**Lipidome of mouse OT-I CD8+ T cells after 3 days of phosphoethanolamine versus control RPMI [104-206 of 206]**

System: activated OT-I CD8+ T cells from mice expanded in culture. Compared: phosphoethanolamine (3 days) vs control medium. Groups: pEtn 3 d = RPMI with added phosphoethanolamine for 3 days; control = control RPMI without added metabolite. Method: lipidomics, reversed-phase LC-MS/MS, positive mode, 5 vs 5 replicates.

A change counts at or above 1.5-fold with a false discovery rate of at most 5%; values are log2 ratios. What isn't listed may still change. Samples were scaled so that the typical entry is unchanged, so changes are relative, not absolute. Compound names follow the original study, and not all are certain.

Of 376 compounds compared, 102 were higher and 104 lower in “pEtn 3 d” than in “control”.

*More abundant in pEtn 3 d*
metabolite	log2_fold_change	same_direction_in
PE O-17:1_20:3	+1.2	5/5
TG 16:0_18:1_24:1	+1.2	5/5
PE O-20:2_20:4	+1.1	5/5
SM 38:4;O2	+1.1	5/5
PE 18:0_22:5	+1.1	5/5
TG 16:0_16:0_26:1	+1.1	5/5
TG 14:0_14:0_16:1	+1.1	5/5
TG 18:0_20:0_18:1	+1.1	5/5
Coenzyme Q8	+1.1	5/5
LPE 18:0	+1.1	5/5
TG 17:1_18:1_24:1	+1.0	5/5
SM 36:1;O2	+1.0	5/5
SM 37:1;O2	+1.0	5/5
PE O-18:0_22:5	+1.0	5/5
MePC 32:4	+1.0	5/5
PE 20:5_18:1	+1.0	5/5
SM 43:4;O3	+1.0	5/5
TG 14:0_16:1_16:1	+0.9	5/5
SM 38:2;O2	+0.9	5/5
SM 43:4;O2	+0.9	5/5
TG 18:1_18:1_22:1	+0.9	5/5
SM 41:1;O2	+0.9	5/5
TG 14:0_16:0_20:4	+0.9	5/5
TG 14:1_16:1_18:1	+0.9	5/5
TG 14:0_14:0_15:0	+0.8	5/5
TG 18:0_18:1_24:4	+0.8	5/5
TG 14:0_14:0_22:6	+0.8	5/5
PE 18:0_22:6	+0.8	5/5
TG 14:0_14:0_22:5	+0.8	5/5
PE 22:6_16:0	+0.8	5/5
SM 39:1;O2	+0.8	5/5
TG 16:0_24:1_22:5	+0.8	5/5
TG 14:0_16:1_22:6	+0.7	5/5
TG 16:0_18:1_23:1	+0.7	5/5
SM 43:2;O2	+0.7	5/5
TG 18:0_18:1_20:1	+0.7	5/5
TG 18:0_20:1_22:5	+0.7	5/5
SM 42:4;O2	+0.7	5/5
TG 16:0_18:0_21:1	+0.7	5/5
MePC 40:3	+0.7	5/5
MePC 50:15	+0.6	5/5
PE O-18:0_20:2	+0.6	5/5
TG 14:0_16:0_16:1	+0.6	5/5
TG 14:0_14:0_16:0	+0.6	5/5
MePC 40:5	+0.6	5/5
PE 22:6_18:1	+0.6	5/5
PE O-18:0_22:4	+0.6	5/5
SM 35:1;O2	+0.6	5/5
PE 20:4_18:1	+0.6	5/5
PE P-18:0_20:5	+0.6	5/5
TG 18:1_20:1_22:6	+0.6	5/5

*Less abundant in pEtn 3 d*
name	log2_fold_change	same_direction_in
PC O-31:0	-1.7	5/5
DG 18:1_22:1	-1.7	5/5
DG 18:0_20:3	-1.7	5/5
Cer 18:2;O/24:1	-1.7	5/5
Cer 18:3;O/16:0	-1.7	5/5
DG 18:1_22:6	-1.6	5/5
PC O-32:1	-1.5	5/5
DG 18:1_22:5	-1.5	5/5
Hex2Cer 18:1;O2/24:0	-1.5	5/5
DG 18:0_22:5	-1.5	5/5
PC 16:0_20:5	-1.4	5/5
PC 36:0	-1.3	5/5
PC 16:1_18:2	-1.3	5/5
Cer 18:0;O2/16:0	-1.2	5/5
Cer 18:2;O/22:0	-1.1	5/5
HexCer 42:4;O2	-1.1	5/5
PC 26:3_10:0	-1.1	5/5
Cer 17:0;O/16:0	-1.1	5/5
PC 16:0_20:4	-1.0	5/5
PC 40:4	-1.0	5/5
PC 18:0_20:4	-0.9	5/5
PC 18:1_19:2	-0.9	5/5
PC 16:0_18:2	-0.9	5/5
PC 16:0_18:0	-0.9	5/5
TG O-20:3_14:0_16:0	-0.9	5/5
CAR 16:0	-0.9	5/5
TG O-18:0_18:0_22:5	-0.9	5/5
PC 16:0_22:6	-0.9	5/5
PC 18:1_20:3	-0.9	5/5
CAR 15:0	-0.9	5/5
Cer 18:2;O/24:0	-0.8	5/5
HexCer 18:1;O2/24:0	-0.8	5/5
PC 36:5	-0.8	5/5
PC 18:1_20:4	-0.8	5/5
PC 18:0_22:5	-0.8	5/5
PC 16:0_16:0	-0.8	5/5
Cer 18:3;O/24:0	-0.8	5/5
DG 18:1_20:2	-0.8	5/5
PC 23:2_11:1	-0.8	5/5
PC 17:1_18:1	-0.8	5/5
Cer 18:2;O/24:2	-0.8	5/5
HexCer 42:1;O3	-0.7	5/5
Cer 18:0;O2/22:0	-0.7	5/5
PC 20:5_20:0	-0.7	5/5
PC 18:1_20:5	-0.7	5/5
CAR 16:1	-0.7	5/5
PC 15:0_16:0	-0.7	5/5
SPH 17:0;O2	-0.7	5/5
PC 18:1_22:5	-0.7	5/5
PC 18:0_20:3	-0.7	5/5
Cer 18:2;O/23:1	-0.7	5/5
PC 18:0_22:6	-0.7	5/5